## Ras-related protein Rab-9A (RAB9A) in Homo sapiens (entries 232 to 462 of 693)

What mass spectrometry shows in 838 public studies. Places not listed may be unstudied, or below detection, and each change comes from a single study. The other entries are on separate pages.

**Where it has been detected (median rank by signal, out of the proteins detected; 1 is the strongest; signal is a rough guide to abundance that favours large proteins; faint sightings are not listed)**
* renal proximal tubular epithelial cells (Homo sapiens with BK polyomavirus) [no. 3000 of 7500 (1 study)]
* T2 cells [no. 2400 of 4700 (1 study)]
* 293T cells [no. 2600 of 5400 (2 studies, 1300 to 3900)]
* heart left ventricle [no. 2900 of 6800 (2 studies, 2700 to 3000)]
* lymphoma cell lines [no. 3400 of 9100 (1 study)]
* blood outgrowth endothelial cells [no. 3200 of 8300 (1 study)]
* tumor-associated macrophages [no. 2400 of 4700 (2 studies, 1400 to 3400)]
* renal proximal tubular epithelial cells [no. 3100 of 7500 (1 study)]
* SGBS preadipocytes [no. 1800 of 2600 (1 study)]
* ABC-1 cells [no. 2000 of 3300 (1 study)]
* kidney tubules [no. 2500 of 5000 (1 study)]
* HGEK-16 gingival keratinocytes [no. 2000 of 3100 (1 study)]
* temporal artery [no. 2300 of 4200 (1 study)]
* kidney endothelial cells [no. 3300 of 8500 (1 study)]
* U251 cells [no. 2600 of 5400 (3 studies, 2400 to 5400)]
* lung endothelial cells [no. 3300 of 8500 (1 study)]
* DKFZ-BT40 cells [no. 2700 of 5600 (1 study)]
* LX-2 cells [no. 3100 of 7300 (2 studies, 2500 to 3600)]
* cardiac endothelial cells [no. 3300 of 8400 (1 study)]
* urinary bladder [no. 2400 of 4600 (1 study)]
* skeletal muscle myotubes [no. 2100 of 3400 (2 studies, 1900 to 2300)]
* LNCaP AI cells [no. 2900 of 6700 (1 study)]
* prostate tumor orthograft (Homo sapiens with Mus musculus) [no. 2000 of 3000 (1 study)]
* liver endothelial cells [no. 3300 of 8400 (1 study)]
* teratoma [no. 2100 of 3400 (1 study)]
* OV81.2 cells [no. 3100 of 7200 (1 study)]
* OECM-1 cells [no. 3000 of 6700 (1 study)]
* RD cells [no. 3200 of 7700 (2 studies, 3100 to 3300)]
* HAP1 cells [no. 3100 of 7100 (7 studies, 1800 to 4700)]
* tumor pericytes [no. 2700 of 5600 (1 study)]
* HL-60 cells [no. 2700 of 5500 (2 studies, 2000 to 3400)]
* hepatocyte spheroids [no. 2000 of 3100 (2 studies, 2000 to 2100)]
* THP-1 cells (Homo sapiens with Mycobacterium marinum) [no. 2000 of 3100 (1 study)]
* NCI-H2030 cells [no. 2800 of 5600 (2 studies, 2700 to 2800)]
* BE(2)-C cells [no. 3200 of 7400 (1 study)]
* KM12C cells [no. 3000 of 6800 (1 study)]
* circulating osteoprogenitor cells [no. 2000 of 2900 (1 study)]
* A2780 cells [no. 3200 of 7300 (3 studies, 2200 to 4500)]
* telencephalic organoids [no. 2800 of 5900 (1 study)]
* MCF-7 cells [no. 3000 of 6400 (20 studies, middle half 2500 to 3300)]
* pancreatic islets [no. 2800 of 5800 (2 studies, 2300 to 3300)]
* synovial fibroblasts [no. 2900 of 6000 (1 study)]
* OVSAHO cells [no. 2600 of 5000 (1 study)]
* skin [no. 2400 of 4200 (6 studies, 970 to 2900)]
* DKFZ-BT66 cells [no. 2800 of 5700 (1 study)]
* EA.hy926 cells [no. 3300 of 7900 (2 studies, 2600 to 4000)]
* NIH:OVCAR-3 cells [no. 2600 of 4900 (1 study)]
* HT-1080 cells [no. 3400 of 8200 (3 studies, 2300 to 3600)]
* HCT116 cells [no. 3000 of 6500 (20 studies, middle half 2700 to 3500)]
* T-ALL cells [no. 3200 of 7500 (1 study)]
* H441 cells [no. 3300 of 7700 (2 studies, 3200 to 3400)]
* glioblastoma tumor [no. 2100 of 3100 (1 study)]
* Hs 578T cells [no. 2900 of 5800 (1 study)]
* aortic valve [no. 2300 of 3800 (1 study)]
* colon [no. 2900 of 5800 (2 studies, 2100 to 3600)]
* U937 cells [no. 2800 of 5400 (6 studies, 1500 to 4100)]
* BxPC-3 cells [no. 2200 of 3400 (2 studies)]
* lung microvascular endothelial cells [no. 2600 of 4600 (1 study)]
* kidney [no. 2400 of 3900 (5 studies, 1500 to 2800)]
* NT2-D1 cells [no. 2600 of 4800 (1 study)]
* MelJuSo cells [no. 3100 of 6700 (1 study)]
* BT-20 cells [no. 3000 of 6000 (2 studies, 2300 to 3600)]
* Panc-1 cells [no. 3200 of 7200 (4 studies, 1800 to 4400)]
* stratum corneum [no. 2300 of 3500 (1 study)]
* KYSE-270 cells [no. 3500 of 8300 (1 study)]
* hepatocytes [no. 2600 of 4500 (3 studies, 1800 to 2900)]
* astrocytes [no. 2600 of 4800 (2 studies, 1900 to 3400)]
* pelvis [no. 2800 of 5400 (1 study)]
* MAST109 cells [no. 3600 of 8700 (1 study)]
* BLM cells [no. 3400 of 7700 (1 study)]
* bone marrow mesenchymal stromal cells [no. 2700 of 4800 (2 studies, 1900 to 3400)]
* diffuse intrinsic pontine glioma cells [no. 2200 of 3300 (1 study)]
* LS174T cells [no. 3000 of 6000 (1 study)]
* colorectal cancer organoids [no. 3100 of 6300 (2 studies, 2700 to 3400)]
* monocytes [no. 2400 of 3900 (1 study)]
* aortic endothelial cells [no. 3600 of 8600 (1 study)]
* VL-17A cells [no. 3000 of 6100 (1 study)]
* Caco-2 cells (Homo sapiens with Severe acute respiratory syndrome coronavirus 2) [no. 3100 of 6300 (2 studies, 3000 to 3200)]
* medulloblastoma tumor [no. 3500 of 8300 (1 study)]
* pancreatic stellate cells [no. 2500 of 4200 (1 study)]
* brain endothelial cells [no. 3600 of 8500 (1 study)]
* MM6 cells [no. 3000 of 5900 (1 study)]
* middle temporal gyrus [no. 2200 of 3200 (1 study)]
* MM.1S cells [no. 3000 of 5900 (5 studies, 560 to 4000)]
* umbilical vein endothelial cells [no. 3000 of 5900 (3 studies, 2600 to 3600)]
* SIG-M5 cells [no. 3000 of 5800 (1 study)]
* brain [no. 2800 of 5100 (3 studies, 1100 to 3100)]
* K562 cells [no. 3200 of 6900 (16 studies, middle half 3000 to 3700)]
* Huh7 cells (Homo sapiens with SARS coronavirus) [no. 3100 of 6500 (1 study)]
* midbrain organoids [no. 3100 of 6300 (1 study)]
* nasal epithelium ALI culture [no. 2600 of 4300 (1 study)]
* intestinal organoid monolayers (Homo sapiens with microbial community) [no. 3100 of 6300 (1 study)]
* NCI-H1568 cells [no. 3300 of 7200 (1 study)]
* RERF-LC-KJ cells [no. 2200 of 3300 (1 study)]
* KCNR cells [no. 3700 of 8700 (1 study)]
* HFFF2 cells (Homo sapiens with Human betaherpesvirus 5) [no. 3200 of 6800 (1 study)]
* A549 cells (Homo sapiens with Human adenovirus C serotype 5) [no. 2900 of 5600 (1 study)]
* HPAC cells [no. 3100 of 6100 (1 study)]
* vertebra [no. 3000 of 5700 (1 study)]
* 2102Ep cells [no. 2200 of 3200 (1 study)]
* lung [no. 3400 of 7300 (4 studies, 1900 to 5000)]
* colorectal tumor [no. 3500 of 8000 (2 studies, 3500 to 3600)]
* hippocampus [no. 2500 of 4200 (3 studies, 1700 to 3200)]
* Kasumi-1 cells [no. 3000 of 5900 (1 study)]
* HepG2 cells [no. 3300 of 7200 (14 studies, middle half 2600 to 4000)]
* iPSC-derived astrocytes (Homo sapiens with JC polyomavirus) [no. 3400 of 7600 (1 study)]
* nasal epithelium ALI culture (Homo sapiens with Severe acute respiratory syndrome coronavirus 2) [no. 2600 of 4300 (1 study)]
* UT-7 cells [no. 3000 of 5900 (1 study)]
* liver spheroids [no. 3000 of 5900 (1 study)]
* UPMM3 cells [no. 2200 of 3200 (1 study)]
* MOLM-13 cells [no. 3400 of 7600 (2 studies, 3100 to 3800)]
* sensorimotor cortex [no. 2200 of 3200 (1 study)]
* oral squamous cell carcinoma [no. 2700 of 4600 (1 study)]
* ovarian tumor [no. 3400 of 7300 (3 studies, 2900 to 4600)]
* pluripotent stem cell-derived neurons [no. 2500 of 4100 (1 study)]
* COR-L24 cells [no. 3700 of 8500 (1 study)]
* skin fibroblasts [no. 2700 of 4500 (6 studies, 1700 to 3100)]
* THP-1 cells [no. 3100 of 6000 (9 studies, middle half 2400 to 3600)]
* T cells [no. 2900 of 5100 (3 studies, 1900 to 3100)]
* Mono-Mac-6 cells [no. 3100 of 6000 (1 study)]
* frontal cortex [no. 2900 of 5300 (2 studies, 2300 to 3500)]
* endothelial colony forming cells [no. 3700 of 8300 (1 study)]
* C-28/I2 cells [no. 2500 of 3800 (1 study)]
* liver [no. 2800 of 4800 (14 studies, middle half 2500 to 3000)]
* iPSC-derived neuronal cells [no. 3500 of 7600 (1 study)]
* iPSC-derived myoblasts [no. 3000 of 5700 (1 study)]
* LNCaP cells [no. 3200 of 6400 (4 studies, 2400 to 3400)]
* A549-ACE2 cells [no. 3000 of 5700 (3 studies, 2200 to 3900)]
* Mast97 cells [no. 3800 of 8700 (1 study)]
* Ramos cells [no. 3300 of 6700 (2 studies, 2800 to 3800)]
* AC16 cells [no. 3300 of 6500 (2 studies, 2900 to 3700)]
* prefrontal cortex [no. 3800 of 8500 (1 study)]
* KM12SM cells [no. 3300 of 6700 (1 study)]
* colon goblet cells [no. 3400 of 6800 (1 study)]
* A549-ACE2 cells (Homo sapiens with Severe acute respiratory syndrome coronavirus 2) [no. 3100 of 5700 (3 studies, 2300 to 3700)]
* HEL cells [no. 3000 of 5500 (1 study)]
* MV4-11 cells [no. 3400 of 7000 (4 studies, 1800 to 3900)]
* ME-1 cells [no. 3100 of 5800 (1 study)]
* HPAF-II cells [no. 2900 of 4900 (1 study)]
* ML-2 cells [no. 3100 of 5800 (1 study)]
* pericytes [no. 3300 of 6500 (1 study)]
* bronchoalveolar lavage fluid [no. 2800 of 4600 (1 study)]
* SU.86.86 cells [no. 3700 of 7900 (1 study)]
* A549 cells (Homo sapiens with Influenza B virus) [no. 3000 of 5300 (1 study)]
* dermal microvascular endothelial cells [no. 3400 of 6700 (2 studies, 2600 to 4100)]
* kidney tubulointerstitium [no. 3400 of 6800 (1 study)]
* pericytes (Homo sapiens with Severe acute respiratory syndrome coronavirus 2) [no. 3300 of 6500 (1 study)]
* patient-derived glioblastoma cells [no. 2600 of 4100 (1 study)]
* gastric cancer cell lines [no. 3600 of 7500 (1 study)]
* MRC-5 cells [no. 3200 of 5900 (1 study)]
* Ewing sarcoma cells [no. 3600 of 7300 (1 study)]
* trophoblast stem cells [no. 3000 of 5200 (2 studies, 1800 to 4200)]
* Panc 10.05 cells [no. 3100 of 5500 (1 study)]
* NALM-6 cells [no. 3800 of 8100 (1 study)]
* iPSC-derived midbrain progenitor cells [no. 3400 of 6700 (1 study)]
* Ewing sarcoma xenograft tumors (Homo sapiens with Mus musculus) [no. 3100 of 5600 (1 study)]
* CD4+ T cells [no. 3700 of 7700 (2 studies, 2900 to 4500)]
* neural progenitor cells [no. 3600 of 7300 (3 studies, 3200 to 4800)]
* AML cells [no. 3300 of 6000 (3 studies, 2400 to 3900)]
* MOLT-4 cells [no. 3300 of 6100 (1 study)]
* HFFF2 cells [no. 3500 of 6700 (1 study)]
* right atrial appendage [no. 2700 of 3900 (1 study)]
* OVCAR-8 cells [no. 3300 of 6000 (1 study)]
* MRC-5 cells (Homo sapiens with Simian adenovirus Y25 with Severe acute respiratory syndrome coronavirus 2) [no. 3300 of 5900 (1 study)]
* MEG-01 cells [no. 3600 of 7300 (2 studies, 3500 to 3800)]
* Jurkat cells [no. 3700 of 7500 (7 studies, 3200 to 4700)]
* HUVEC [no. 3400 of 6500 (5 studies, 2400 to 3800)]
* pericytes (Homo sapiens with Human immunodeficiency virus 1 with Severe acute respiratory syndrome coronavirus 2) [no. 3400 of 6500 (1 study)]
* Capan-2 cells [no. 3000 of 4900 (1 study)]
* EOL-1 cells [no. 3300 of 5900 (1 study)]
* SK-BR-3 cells [no. 3200 of 5700 (2 studies, 2900 to 3500)]
* EBC-1 cells [no. 3600 of 7100 (1 study)]
* peripheral blood leukocytes [no. 2700 of 4100 (1 study)]
* ARPE-19 cells [no. 3500 of 6600 (2 studies, 3300 to 3700)]
* iPSC-derived neurons [no. 2900 of 4600 (3 studies, 2800 to 3000)]
* Huh7 cells (Homo sapiens with Severe acute respiratory syndrome coronavirus 2) [no. 3300 of 5900 (2 studies, 2800 to 3900)]
* choroid plexus organoids [no. 3500 of 6300 (1 study)]
* HEL92.1.7 cells [no. 3300 of 5800 (1 study)]
* LS180 cells [no. 4500 of 11000 (1 study)]
* SH-SY5Y cells [no. 3900 of 8100 (8 studies, middle half 3700 to 4500)]
* medulloblastoma [no. 3800 of 7700 (2 studies, 3500 to 4200)]
* MDA-MB-468 cells [no. 3600 of 6700 (3 studies, 3400 to 4300)]
* HK-2 cells (Homo sapiens with Severe acute respiratory syndrome coronavirus 2) [no. 2900 of 4300 (1 study)]
* CA1 region of hippocampus [no. 3200 of 5300 (1 study)]
* A375 cells [no. 3400 of 6100 (11 studies, middle half 3200 to 4000)]
* NB4 cells [no. 3400 of 6000 (1 study)]
* left ventricle [no. 3500 of 6200 (3 studies, 2100 to 4000)]
* OCI-AML2 cells [no. 3400 of 6100 (1 study)]
* colon mucosa [no. 3100 of 4900 (1 study)]
* NCI-H292 cells [no. 3400 of 6000 (1 study)]
* SKM-1 cells [no. 3400 of 6000 (1 study)]
* cerebral cortex [no. 3500 of 6200 (2 studies)]
* iPSC-derived neural cells [no. 4000 of 8300 (1 study)]
* hTERT RPE-1 cells [no. 3700 of 7100 (3 studies, 2400 to 4100)]
* iPSC-derived cardiac cells [no. 3700 of 6800 (1 study)]
* stem cell-derived islets [no. 3000 of 4700 (1 study)]
* 293T cells (Homo sapiens with Severe acute respiratory syndrome coronavirus 2) [no. 3900 of 7600 (1 study)]
* SK-N-BE(2) cells [no. 3700 of 6800 (2 studies, 3300 to 4000)]
* PLB-985 cells [no. 3400 of 5900 (1 study)]
* A375R cells [no. 3400 of 5600 (1 study)]
* enteroids [no. 3600 of 6300 (1 study)]
* white matter [no. 3300 of 5200 (2 studies, 1900 to 4700)]
* coronary artery endothelial cells [no. 3100 of 4800 (1 study)]
* myotubes [no. 3200 of 4800 (1 study)]
* HCCLM3 cells [no. 3500 of 5800 (1 study)]
* HT-29 cells [no. 4400 of 9100 (3 studies, 3400 to 5200)]
* HUVEC-CS cells [no. 3500 of 5900 (1 study)]
* U1 cells (Homo sapiens with Human immunodeficiency virus 1) [no. 3700 of 6400 (1 study)]
* TT cells [no. 4100 of 8100 (1 study)]
* tumor [no. 3600 of 6200 (1 study)]
* colon organoids [no. 4000 of 7500 (1 study)]
* colon cancer cells [no. 3600 of 6100 (1 study)]
* HPNE cells [no. 3300 of 4900 (1 study)]
* articular chondrocytes [no. 3900 of 7200 (1 study)]
* MEL202 R625G-DEG cells [no. 4100 of 7900 (1 study)]
* entorhinal cortex [no. 3200 of 4800 (1 study)]
* fibroblasts (Homo sapiens with human cytomegalovirus) [no. 3800 of 6600 (1 study)]
* HFF-1 cells (Homo sapiens with Human betaherpesvirus 5) [no. 3300 of 5100 (1 study)]
* KG-1 cells [no. 3600 of 6000 (1 study)]
* astrocytes (Homo sapiens with Severe acute respiratory syndrome coronavirus 2) [no. 3500 of 5600 (1 study)]
* DU145 cells [no. 3700 of 6200 (2 studies, 3500 to 3800)]
* RKO cells [no. 4000 of 7300 (3 studies, 3100 to 4100)]
* BT40 cells [no. 3200 of 4600 (1 study)]
* EGI-1 cells [no. 3600 of 5800 (1 study)]
* transplanted colon organoids [no. 3900 of 6700 (1 study)]
* H9 embryonic stem cells [no. 3200 of 4600 (1 study)]
* brain microvascular endothelial cells [no. 3700 of 6300 (2 studies, 3100 to 4400)]
* ovarian clear cell carcinoma cells [no. 3700 of 6100 (1 study)]
* astrocytes (Homo sapiens with Human immunodeficiency virus 1 with Severe acute respiratory syndrome coronavirus 2) [no. 3500 of 5600 (1 study)]
* HMC3 cells [no. 4300 of 8200 (1 study)]
* bladder cancer cell lines [no. 3300 of 4900 (1 study)]